Danio rerio phf8 (Histone lysine demethylase PHF8)

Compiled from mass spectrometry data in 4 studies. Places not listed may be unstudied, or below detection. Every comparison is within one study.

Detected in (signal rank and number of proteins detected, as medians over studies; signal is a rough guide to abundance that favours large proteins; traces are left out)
  embryo — no. 1500 of 7700 (1 study)
  larva — no. 2600 of 6000 (1 study)
  PAC2 cells — no. 3100 of 6400 (1 study)
  larval trunk — no. 4600 of 6800 (1 study)